## isaA Probable transglycosylase IsaA in Staphylococcus aureus

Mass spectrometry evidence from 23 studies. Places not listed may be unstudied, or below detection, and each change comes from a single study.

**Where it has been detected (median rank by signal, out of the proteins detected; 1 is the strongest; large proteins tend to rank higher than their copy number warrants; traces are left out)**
cultured cells | rank 390 of 1400 (18 studies, middle half 110 to 580)

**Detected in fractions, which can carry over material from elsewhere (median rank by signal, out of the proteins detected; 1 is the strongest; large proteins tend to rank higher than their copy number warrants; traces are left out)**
cultured cells, cell surface | rank 13 of 630 (2 studies, 1 to 25)
cultured cells, culture medium | rank 18 of 550 (4 studies, 1 to 64)

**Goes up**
Staphylococcus aureus NCTC8325 cultures in Mueller-Hinton broth; stationary phase vs exponential phase: 3.1-fold (n=4)
culture supernatant of Staphylococcus aureus NCTC 8325 cells; sorafenib (1.5 µM) vs DMSO: 2-fold (n=4)
Staphylococcus aureus JE2 (MRSA) cultures grown on agar; growth in milk vs growth on BHI: 4.9-fold (n=5)
Staphylococcus aureus JE2 (MRSA) cultures grown on agar; growth in milk vs growth on bovine serum: 120-fold (n=5)
Staphylococcus aureus NCTC 8325 bacteria adhered to 3D-printed Ti-6Al-4V ELI surfaces for 8 h; TiO2 nanotube surface vs plain 3D-printed titanium surface: 3.7-fold (n=3)

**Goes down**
Staphylococcus aureus NCTC 8325 cells grown in B medium; sorafenib-resistant isolate (3rd) vs wild type: 2.5-fold (n=4)
Staphylococcus aureus strain BPH2819 cultured cells; pooled human serum (2 h) vs RPMI 1640 medium (2 h): 6.3-fold (n=6)
ciprofloxacin-resistant Staphylococcus aureus (strain NCTC 8325 background); A549 cell infection environment vs TSB medium: 2.5-fold (n=3)
ciprofloxacin-sensitive Staphylococcus aureus (strain NCTC 8325 background); A549 cell infection environment vs TSB medium: 5.5-fold (n=3)
ciprofloxacin-resistant Staphylococcus aureus (strain NCTC 8325 background) vs ciprofloxacin-sensitive Staphylococcus aureus (strain NCTC 8325 background); ciprofloxacin-resistant vs ciprofloxacin-sensitive strain, both in TSB medium: 2.4-fold (n=3)
Staphylococcus aureus USA300 JE2 strains grown in Mueller-Hinton broth; monensin-resistant mutant 1 vs susceptible parent strain: 1.4-fold (n=2)
Staphylococcus aureus USA300 JE2 strains grown in Mueller-Hinton broth; monensin-resistant mutant 2 vs susceptible parent strain: 1.3-fold (n=2)
cultures of vancomycin-intermediate Staphylococcus aureus strain JKD6008 grown in Mueller-Hinton medium; vancomycin (8 µg/mL, 30 min) vs untreated: quantified only in untreated (n=3)
Staphylococcus aureus USA300 Lac (JE2) cells; 6 µM L15 (5 h) vs DMSO: 1.6-fold (n=4)
secreted proteins from Staphylococcus aureus USA300 LAC cultures grown in TSB; 16 h vs 3 h of growth: 2.6-fold (n=4)
culture supernatant (secretome) of methicillin-resistant Staphylococcus aureus MRSA-1369 grown in chemically defined medium; SS1045B (0.5 uM, 18 h) vs DMSO vehicle: 1.5-fold (n=3)
Staphylococcus aureus JE2 (MRSA) cultures grown on agar; growth on bovine serum vs growth on BHI: 23-fold (n=5)

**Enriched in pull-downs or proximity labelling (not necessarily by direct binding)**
activity-based probe pull-downs from Staphylococcus aureus cells; ABP2 probe (2 uM) vs DMSO: 2.8-fold (n=3)
activity-based probe pull-downs from Staphylococcus aureus cells; ABP2 probe (5 uM) vs DMSO: 4.1-fold (n=3)
activity-based probe pull-downs from Staphylococcus aureus cells; ABP3 probe (5 uM) vs DMSO: 2.2-fold (n=3)
activity-based probe pull-downs from Staphylococcus aureus cells; ABP4 probe (2 uM) vs DMSO: 2.4-fold (n=3)
activity-based probe pull-downs from Staphylococcus aureus cells; ABP4 probe (5 uM) vs DMSO: 3.2-fold (n=3)